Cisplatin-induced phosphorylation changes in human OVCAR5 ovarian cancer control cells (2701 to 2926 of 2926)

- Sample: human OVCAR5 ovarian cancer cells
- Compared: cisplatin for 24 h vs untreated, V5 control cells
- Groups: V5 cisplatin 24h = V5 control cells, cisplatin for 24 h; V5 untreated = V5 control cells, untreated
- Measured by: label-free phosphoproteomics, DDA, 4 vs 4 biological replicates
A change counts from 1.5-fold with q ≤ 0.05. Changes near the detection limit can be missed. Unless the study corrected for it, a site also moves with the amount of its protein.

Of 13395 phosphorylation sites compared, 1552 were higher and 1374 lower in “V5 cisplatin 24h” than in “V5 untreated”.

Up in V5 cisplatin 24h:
Gene,Site,Protein id,Name,Fold change,Same direction in,q
MPRIP,S292,Q6WCQ1,Myosin phosphatase Rho-interacting protein,1.8×,4/4,0.02
SPAG9,S268,O60271,C-Jun-amino-terminal kinase-interacting protein 4,1.8×,4/4,0.05
CHTF18,S73,Q8WVB6,Chromosome transmission fidelity protein 18 homolog,1.8×,4/4,0.03
CNKSR1,S307,Q969H4,Connector enhancer of kinase suppressor of ras 1,1.8×,4/4,0.02
KIF21A,S853,Q7Z4S6,Kinesin-like protein KIF21A,1.8×,4/4,0.02
CHD4,T1549,Q14839,Chromodomain-helicase-DNA-binding protein 4,1.8×,3/3,0.03
SFMBT1,S765,Q9UHJ3,Scm-like with four MBT domains protein 1,1.8×,4/4,0.04
TAF1,S1173,P21675,Transcription initiation factor TFIID subunit 1,1.8×,4/4,0.02
TEX2,S266,Q8IWB9,Testis-expressed protein 2,1.8×,4/4,0.03
CCP110,S366,O43303,Centriolar coiled-coil protein of 110 kDa,1.8×,4/4,0.03
PRPF40A,S885,O75400,Pre-mRNA-processing factor 40 homolog A,1.8×,4/4,0.02
EHBP1,S171 and/or S174,Q8NDI1,EH domain-binding protein 1,1.8×,4/4,0.05
TERF2,S422,Q15554,Telomeric repeat-binding factor 2,1.8×,3/3,0.05
BCLAF1,S290,Q9NYF8,Bcl-2-associated transcription factor 1,1.8×,4/4,0.01
NCOA7,S211,Q8NI08,Nuclear receptor coactivator 7,1.8×,4/4,0.02
MARCKS,S135,P29966,Myristoylated alanine-rich C-kinase substrate,1.8×,4/4,0.02
ATXN10,S430,Q9UBB4,Ataxin-10,1.8×,4/4,0.03
SETD1A,S508 and/or T510,O15047,Histone-lysine N-methyltransferase SETD1A,1.8×,4/4,0.05
PDXDC1,S722,Q6P996,Pyridoxal-dependent decarboxylase domain-containing protein 1,1.8×,4/4,0.02
BCLAF1,T661,Q9NYF8,Bcl-2-associated transcription factor 1,1.8×,4/4,0.02
IRF2BPL,S69,Q9H1B7,Probable E3 ubiquitin-protein ligase IRF2BPL,1.8×,4/4,0.05
NUSAP1,S352,Q9BXS6,Nucleolar and spindle-associated protein 1,1.8×,4/4,0.04
GIGYF2,S30,Q6Y7W6,GRB10-interacting GYF protein 2,1.8×,4/4,0.03
ETV3,S245 and/or S250,P41162,ETS translocation variant 3,1.8×,4/4,0.02
CSNK1D,S384,P48730,Casein kinase I isoform delta,1.8×,3/3,0.03
GBF1,S1312,Q92538,Golgi-specific brefeldin A-resistance guanine nucleotide exchange factor 1,1.8×,4/4,0.02
CNKSR1,S314,Q969H4,Connector enhancer of kinase suppressor of ras 1,1.8×,4/4,0.02
TTC3,S1009,P53804,E3 ubiquitin-protein ligase TTC3,1.8×,4/4,0.05
CAMK2G,T382,Q13555,Calcium/calmodulin-dependent protein kinase type II subunit gamma,1.8×,4/4,0.04
INCENP,T424,Q9NQS7,Inner centromere protein,1.8×,4/4,0.03
TMED8,S21,Q6PL24,Protein TMED8,1.8×,4/4,0.02
FAM169A,S350,Q9Y6X4,Soluble lamin-associated protein of 75 kDa,1.8×,4/4,0.02
MARCKS,T143,P29966,Myristoylated alanine-rich C-kinase substrate,1.8×,4/4,0.03
CDKN1B,T187,P46527,Cyclin-dependent kinase inhibitor 1B,1.8×,4/4,0.02
SNW1,S224,Q13573,SNW domain-containing protein 1,1.8×,4/4,0.02
ARHGEF11,S251 and/or T254,O15085,Rho guanine nucleotide exchange factor 11,1.8×,3/3,0.05
CDK12,S334,Q9NYV4,Cyclin-dependent kinase 12,1.8×,4/4,0.02
MYCBP2,S2687,O75592,E3 ubiquitin-protein ligase MYCBP2,1.8×,3/3,0.03
ARID1A,S696,O14497,AT-rich interactive domain-containing protein 1A,1.8×,4/4,0.03
PHF14,S302,O94880,PHD finger protein 14,1.8×,4/4,0.01
TCF7L2,S179,Q9NQB0,Transcription factor 7-like 2,1.8×,4/4,0.02
REV3L,S1119,O60673,DNA polymerase zeta catalytic subunit,1.8×,4/4,0.05
NUP35,T280,Q8NFH5,Nucleoporin NUP35,1.8×,4/4,0.04
TOR1AIP1,S315,Q5JTV8,Torsin-1A-interacting protein 1,1.8×,4/4,0.05
FRMD8,S21,Q9BZ67,FERM domain-containing protein 8,1.8×,4/4,0.02
NSD1,S483,Q96L73,"Histone-lysine N-methyltransferase, H3 lysine-36 specific",1.8×,4/4,0.02
DLG1,T683,Q12959,Disks large homolog 1,1.8×,4/4,0.04
RAB8A,S185,P61006,Ras-related protein Rab-8A,1.8×,4/4,0.04
POLR2A,S1899,A0A0C4DGZ0,DNA-directed RNA polymerase II subunit RPB1,1.8×,4/4,0.05
CPD,T1368,O75976,Carboxypeptidase D,1.8×,4/4,0.01
SIRT1,S47,Q96EB6,NAD-dependent protein deacetylase sirtuin-1,1.8×,4/4,0.03
TP53BP1,S639 and/or S640,Q12888,TP53-binding protein 1,1.8×,4/4,0.03
CDK11B/CDK11A,S283,P21127,Cyclin-dependent kinase 11B,1.8×,4/4,0.04
OXR1,S204,Q8N573,Oxidation resistance protein 1,1.8×,4/4,0.03
SRRM2,S398,Q9UQ35,Serine/arginine repetitive matrix protein 2,1.7×,4/4,0.02
LEO1,S630,Q8WVC0,RNA polymerase-associated protein LEO1,1.7×,4/4,0.05
SCAF1,S874,Q9H7N4,"Splicing factor, arginine/serine-rich 19",1.7×,4/4,0.03
INPP5D,S971,Q92835,"Phosphatidylinositol 3,4,5-trisphosphate 5-phosphatase 1",1.7×,4/4,0.02
THRAP3,S575,Q9Y2W1,Thyroid hormone receptor-associated protein 3,1.7×,4/4,0.03
KHDRBS1,S20,Q07666,"KH domain-containing, RNA-binding, signal transduction-associated protein 1",1.7×,4/4,0.04
STAU2,S492,Q9NUL3,Double-stranded RNA-binding protein Staufen homolog 2,1.7×,4/4,0.03
TOP2A,S1247,P11388,DNA topoisomerase 2-alpha,1.7×,4/4,0.04
ERBIN,S841,Q96RT1,Erbin,1.7×,4/4,0.03
NCOA7,S208,Q8NI08,Nuclear receptor coactivator 7,1.7×,4/4,0.02
PKP2,S151,Q99959,Plakophilin-2,1.7×,4/4,0.03
KLC2,S608,Q9H0B6,Kinesin light chain 2,1.7×,3/3,0.04
USP43,T1109 and/or S1111,Q70EL4,Ubiquitin carboxyl-terminal hydrolase 43,1.7×,4/4,0.04
REPS1,S709,Q96D71,RalBP1-associated Eps domain-containing protein 1,1.7×,4/4,0.03
SNW1,S232,Q13573,SNW domain-containing protein 1,1.7×,4/4,0.02
TRPT1,S240,Q86TN4,tRNA 2'-phosphotransferase 1,1.7×,4/4,0.03
DSP,S2825,P15924,Desmoplakin,1.7×,4/4,0.02
RBM39,S136,Q14498,RNA-binding protein 39,1.7×,4/4,0.05
NCK2,S90,O43639,Cytoplasmic protein NCK2,1.7×,4/4,0.04
TPR,S2155,P12270,Nucleoprotein TPR,1.7×,4/4,0.02
CTNND1,S346,O60716,Catenin delta-1,1.7×,4/4,0.03
RB1CC1,S647,Q8TDY2,RB1-inducible coiled-coil protein 1,1.7×,4/4,0.03
PRPF38B,S527,Q5VTL8,Pre-mRNA-splicing factor 38B,1.7×,4/4,0.05
MED1,S795,Q15648,Mediator of RNA polymerase II transcription subunit 1,1.7×,4/4,0.05
PCIF1,T150,Q9H4Z3,mRNA (2'-O-methyladenosine-N(6)-)-methyltransferase,1.7×,4/4,0.01
HEXIM2,S76,Q96MH2,Protein HEXIM2,1.7×,4/4,0.02
FGD6,S1197,Q6ZV73,"FYVE, RhoGEF and PH domain-containing protein 6",1.7×,4/4,0.02
NCOA7,S209,Q8NI08,Nuclear receptor coactivator 7,1.7×,4/4,0.03
CDK12,S332,Q9NYV4,Cyclin-dependent kinase 12,1.7×,3/3,0.04
PCM1,S65,Q15154,Pericentriolar material 1 protein,1.7×,4/4,0.05
EDC3,S131,Q96F86,Enhancer of mRNA-decapping protein 3,1.7×,4/4,0.05
DDX47,S9,Q9H0S4,Probable ATP-dependent RNA helicase DDX47,1.7×,4/4,0.04
PHIP,T1480,Q8WWQ0,PH-interacting protein,1.7×,4/4,0.04
PPP2R5E,S32,Q16537,Serine/threonine-protein phosphatase 2A 56 kDa regulatory subunit epsilon isoform,1.7×,4/4,0.04
DTD1,S197,Q8TEA8,D-aminoacyl-tRNA deacylase 1,1.7×,4/4,0.02
TJP1,S899,Q07157,Tight junction protein 1,1.7×,4/4,0.05
ZNF446,S137,Q9NWS9,Zinc finger protein 446,1.7×,4/4,0.02
RAB11FIP2,S388,Q7L804,Rab11 family-interacting protein 2,1.7×,3/3,0.04
ATF2,T71,P15336,Cyclic AMP-dependent transcription factor ATF-2,1.7×,4/4,0.04
ARHGAP12,S213,Q8IWW6,Rho GTPase-activating protein 12,1.7×,4/4,0.02
BCL9L,S25,Q86UU0,B-cell CLL/lymphoma 9-like protein,1.7×,4/4,0.02
THRAP3,S939,Q9Y2W1,Thyroid hormone receptor-associated protein 3,1.7×,4/4,0.04
TBC1D10B,S687,Q4KMP7,TBC1 domain family member 10B,1.7×,4/4,0.04
LSM14A,S183,Q8ND56,Protein LSM14 homolog A,1.7×,4/4,0.04
PCF11,S1520,O94913,Pre-mRNA cleavage complex 2 protein Pcf11,1.7×,4/4,0.04
CTNND1,S920,O60716,Catenin delta-1,1.7×,4/4,0.03
SCRIB,S1220,Q14160,Protein scribble homolog,1.7×,4/4,0.04
DYNC1LI1,S510,Q9Y6G9,Cytoplasmic dynein 1 light intermediate chain 1,1.7×,4/4,0.01
TNRC18,S991 and/or S995,O15417,Trinucleotide repeat-containing gene 18 protein,1.7×,4/4,0.03
WRAP53,S26,Q9BUR4,Telomerase Cajal body protein 1,1.7×,4/4,0.04
ZC3H13,S265,Q5T200,Zinc finger CCCH domain-containing protein 13,1.7×,4/4,0.04
MPHOSPH8,S136,Q99549,M-phase phosphoprotein 8,1.7×,4/4,0.04
WIZ,S1012 and/or S1017,O95785,Protein Wiz,1.7×,4/4,0.04
NDRG3,S334,Q9UGV2,Protein NDRG3,1.7×,4/4,0.03
ZC3H13,T263,Q5T200,Zinc finger CCCH domain-containing protein 13,1.7×,4/4,0.04
ABLIM1,S455,O14639,Actin-binding LIM protein 1,1.7×,4/4,0.02
BCAR2,T787,Q05GC8,Transcriptional-regulating factor 1,1.7×,4/4,0.02
BAZ2B,T2014,Q9UIF8,Bromodomain adjacent to zinc finger domain protein 2B,1.7×,3/3,0.05
ERBB2,S1054,P04626,Receptor tyrosine-protein kinase erbB-2,1.7×,4/4,0.04
IRS2,S306,Q9Y4H2,Insulin receptor substrate 2,1.7×,4/4,0.04
PCIF1,S144,Q9H4Z3,mRNA (2'-O-methyladenosine-N(6)-)-methyltransferase,1.7×,4/4,0.03
TJP2,S978,Q9UDY2,Tight junction protein 2,1.7×,4/4,0.04
ZBTB7A,S337,O95365,Zinc finger and BTB domain-containing protein 7A,1.7×,3/3,0.04
MIA3,S1906,Q5JRA6,Transport and Golgi organization protein 1 homolog,1.7×,4/4,0.02
TBC1D17,S604,Q9HA65,TBC1 domain family member 17,1.7×,4/4,0.03
PRRC2B,S1185,Q5JSZ5,Protein PRRC2B,1.7×,4/4,0.04
SEPTIN9,T42,Q9UHD8,Septin-9,1.7×,4/4,0.03
LARP7,S337,Q4G0J3,La-related protein 7,1.7×,4/4,0.02
TJP3,S371,O95049,Tight junction protein ZO-3,1.7×,4/4,0.04
ELF2,S191,Q15723,ETS-related transcription factor Elf-2,1.7×,4/4,0.03
SRSF10,S133,O75494,Serine/arginine-rich splicing factor 10,1.7×,4/4,0.04
ZDHHC5,S684,Q9C0B5,Palmitoyltransferase ZDHHC5,1.7×,4/4,0.02
RPS6KC1,S661,Q96S38,Ribosomal protein S6 kinase delta-1,1.7×,4/4,0.04
BLTP3A,S922,Q6BDS2,Bridge-like lipid transfer protein family member 3A,1.7×,4/4,0.03
MPHOSPH8,S138,Q99549,M-phase phosphoprotein 8,1.7×,4/4,0.04
CHD3,S1601,Q12873,Chromodomain-helicase-DNA-binding protein 3,1.7×,4/4,0.02
MIER1,S377,Q8N108,Mesoderm induction early response protein 1,1.7×,4/4,0.03
LARP7,T338,Q4G0J3,La-related protein 7,1.7×,4/4,0.02
SUMO1,S2,P63165,Small ubiquitin-related modifier 1,1.7×,4/4,0.02
ZNF609,S470,O15014,Zinc finger protein 609,1.7×,4/4,0.05
ADCY9,S1307,O60503,Adenylate cyclase type 9,1.7×,4/4,0.03
MED1,S1207,Q15648,Mediator of RNA polymerase II transcription subunit 1,1.6×,4/4,0.04
NUP35,T273,Q8NFH5,Nucleoporin NUP35,1.6×,4/4,0.03
HDGFL2,S240,Q7Z4V5,Hepatoma-derived growth factor-related protein 2,1.6×,4/4,0.04
NUMA1,S1887,Q14980,Nuclear mitotic apparatus protein 1,1.6×,3/3,0.04
RAPGEF6,S1241,Q8TEU7,Rap guanine nucleotide exchange factor 6,1.6×,4/4,0.05
PLEKHG5,S851 and/or S855,O94827,Pleckstrin homology domain-containing family G member 5,1.6×,3/3,0.05
EI24,S330,O14681,Etoposide-induced protein 2.4 homolog,1.6×,4/4,0.04
PRP4K,S93,Q13523,Serine/threonine-protein kinase PRP4 homolog,1.6×,4/4,0.04
CHMP1A,S182,Q9HD42,Charged multivesicular body protein 1a,1.6×,4/4,0.03
BLTP3A,S1106,Q6BDS2,Bridge-like lipid transfer protein family member 3A,1.6×,4/4,0.05
WTAP,S306,Q15007,Pre-mRNA-splicing regulator WTAP,1.6×,4/4,0.04
TCOF1,S1410,Q13428,Treacle protein,1.6×,4/4,0.04
BRPF3,S19,Q9ULD4,Bromodomain and PHD finger-containing protein 3,1.6×,3/3,0.04
FAM21A,S965,F8W7U3,WASH complex subunit FAM21A,1.6×,4/4,0.03
FNBP1,S299,Q96RU3,Formin-binding protein 1,1.6×,4/4,0.03
SRSF2,S191,Q01130,Serine/arginine-rich splicing factor 2,1.6×,4/4,0.05
BCL9L,T957,Q86UU0,B-cell CLL/lymphoma 9-like protein,1.6×,4/4,0.04
SCAF11,S771,Q99590,Protein SCAF11,1.6×,4/4,0.04
ARHGAP29,S179,Q52LW3,Rho GTPase-activating protein 29,1.6×,4/4,0.04
PTPN14,S593,Q15678,Tyrosine-protein phosphatase non-receptor type 14,1.6×,4/4,0.03
TNKS1BP1,S672,Q9C0C2,182 kDa tankyrase-1-binding protein,1.6×,4/4,0.02
BCL6,S330,P41182,B-cell lymphoma 6 protein,1.6×,4/4,0.04
MARK2,S619,Q7KZI7,Serine/threonine-protein kinase MARK2,1.6×,4/4,0.05
LRWD1,S251,Q9UFC0,Leucine-rich repeat and WD repeat-containing protein 1,1.6×,4/4,0.03
TBC1D17,S602,Q9HA65,TBC1 domain family member 17,1.6×,4/4,0.03
PABIR2,S245,Q7Z309,PABIR family member 2,1.6×,4/4,0.04
CGN,S140,Q9P2M7,Cingulin,1.6×,4/4,0.05
ZC3H4,S1275,Q9UPT8,Zinc finger CCCH domain-containing protein 4,1.6×,4/4,0.02
MKI67,S2223,P46013,Proliferation marker protein Ki-67,1.6×,4/4,0.03
NSD1,S486,Q96L73,"Histone-lysine N-methyltransferase, H3 lysine-36 specific",1.6×,4/4,0.04
HDAC6,S22,Q9UBN7,Protein deacetylase HDAC6,1.6×,4/4,0.04
TAF12,S51,Q16514,Transcription initiation factor TFIID subunit 12,1.6×,4/4,0.05
PROSER2,S212,Q86WR7,Proline and serine-rich protein 2,1.6×,4/4,0.04
EI24,S326,O14681,Etoposide-induced protein 2.4 homolog,1.6×,4/4,0.05
FAM83D,S458,Q9H4H8,Protein FAM83D,1.6×,4/4,0.03
NHERF1,S290,O14745,Na(+)/H(+) exchange regulatory cofactor NHE-RF1,1.6×,4/4,0.04
RTN4,S7,Q9NQC3,Reticulon-4,1.6×,4/4,0.04
F2R,S396,P25116,Proteinase-activated receptor 1,1.6×,4/4,0.03
NAB2,S159,Q15742,NGFI-A-binding protein 2,1.6×,4/4,0.05
TRIM28,S19,Q13263,Transcription intermediary factor 1-beta,1.5×,4/4,0.03
MARCKS,S163,P29966,Myristoylated alanine-rich C-kinase substrate,1.5×,4/4,0.03
ATRX,S890,P46100,Transcriptional regulator ATRX,1.5×,4/4,0.04
LMNB1,S391,P20700,Lamin-B1,1.5×,4/4,0.05
ZNF185,T513,O15231,Zinc finger protein 185,1.5×,4/4,0.05
UNK,S385,Q9C0B0,RING finger protein unkempt homolog,1.5×,4/4,0.02
MYH14,S1969,Q7Z406,Myosin-14,1.5×,4/4,0.04
MKI67,S2105,P46013,Proliferation marker protein Ki-67,1.5×,4/4,0.04
MAP1A,S1172,P78559,Microtubule-associated protein 1A,1.5×,4/4,0.04
ZNF106,S864,Q9H2Y7,Zinc finger protein 106,1.5×,4/4,0.05
MAP4,S94,P27816,Microtubule-associated protein,1.5×,4/4,0.03
CTNND1,S349,O60716,Catenin delta-1,1.5×,4/4,0.04
HTATSF1,S616,O43719,17S U2 SnRNP complex component HTATSF1,1.5×,4/4,0.04
GPRIN1,S75,Q7Z2K8,G protein-regulated inducer of neurite outgrowth 1,1.5×,4/4,0.04

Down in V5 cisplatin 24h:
Gene name,Site,Accession,Description,Fold change,Same direction in,q
TACC2,S2072,O95359,Transforming acidic coiled-coil-containing protein 2,1.5×,4/4,0.03
THRAP3,S379,Q9Y2W1,Thyroid hormone receptor-associated protein 3,1.5×,4/4,0.05
ZNF318,S527,Q5VUA4,Zinc finger protein 318,1.5×,4/4,0.03
OFD1,S789,O75665,Centriole and centriolar satellite protein OFD1,1.5×,3/3,0.04
VCPIP1,S768,Q96JH7,Deubiquitinating protein VCPIP1,1.5×,4/4,0.04
NOLC1,S686,Q14978,Nucleolar and coiled-body phosphoprotein 1,1.5×,4/4,0.04
RNF113A,S6,O15541,E3 ubiquitin-protein ligase RNF113A,1.5×,4/4,0.04
SIPA1L3,S1364,O60292,Signal-induced proliferation-associated 1-like protein 3,1.5×,4/4,0.03
RAI1,S1374,Q7Z5J4,Retinoic acid-induced protein 1,1.5×,4/4,0.04
YTHDC1,S308,Q96MU7,YTH domain-containing protein 1,1.5×,4/4,0.05
AEBP2,S18,Q6ZN18,Zinc finger protein AEBP2,1.5×,4/4,0.03
CHTF18,S871,Q8WVB6,Chromosome transmission fidelity protein 18 homolog,1.5×,4/4,0.03
CDYL,S216,Q9Y232,Chromodomain Y-like protein,1.5×,4/4,0.04
IGF2R,S2409,P11717,Cation-independent mannose-6-phosphate receptor,1.5×,4/4,0.03
UBE2I,S71,P63279,SUMO-conjugating enzyme UBC9,1.5×,4/4,0.03
CCDC93,S305,Q567U6,Coiled-coil domain-containing protein 93,1.5×,4/4,0.04
AHNAK,S115,Q09666,Neuroblast differentiation-associated protein AHNAK,1.5×,4/4,0.04
NMT2,S38,O60551,Glycylpeptide N-tetradecanoyltransferase 2,1.5×,4/4,0.02
CTIF,S18,O43310,CBP80/20-dependent translation initiation factor,1.5×,4/4,0.04
TNS1,S1281,Q9HBL0,Tensin-1,1.5×,4/4,0.04
HDAC4,S632,P56524,Histone deacetylase 4,1.5×,4/4,0.05
ERCC6L,S1069,Q2NKX8,DNA excision repair protein ERCC-6-like,1.5×,4/4,0.04
PDZD8,S521,Q8NEN9,PDZ domain-containing protein 8,1.5×,3/3,0.04
R3HDM1,S142,Q15032,R3H domain-containing protein 1,1.5×,4/4,0.03
LIMA1,S490,Q9UHB6,LIM domain and actin-binding protein 1,1.5×,4/4,0.03
MAP7D1,S86,Q3KQU3,MAP7 domain-containing protein 1,1.5×,4/4,0.04
PKN1,S916,Q16512,Serine/threonine-protein kinase N1,1.5×,4/4,0.05
NUMA1,S1853,Q14980,Nuclear mitotic apparatus protein 1,1.5×,4/4,0.05
ZC3H13,S1240,Q5T200,Zinc finger CCCH domain-containing protein 13,1.5×,3/3,0.05
FOXK1,S101,P85037,Forkhead box protein K1,1.5×,4/4,0.05
ENO1,S419,P06733,Alpha-enolase,1.5×,4/4,0.04
DDX42,S185,Q86XP3,ATP-dependent RNA helicase DDX42,1.5×,4/4,0.03
PARG,S133,Q86W56,Poly(ADP-ribose) glycohydrolase,1.5×,4/4,0.04
RBMX/RBMXL1,S208,P38159,"RNA-binding motif protein, X chromosome",1.5×,4/4,0.04
CSNK1E,S363,P49674,Casein kinase I isoform epsilon,1.5×,4/4,0.03
PACSIN3,S276,Q9UKS6,Protein kinase C and casein kinase substrate in neurons protein 3,1.5×,3/3,0.04
THRAP3,S243,Q9Y2W1,Thyroid hormone receptor-associated protein 3,1.5×,4/4,0.04
MICAL3,S1371,Q7RTP6,[F-actin]-monooxygenase MICAL3,1.5×,4/4,0.04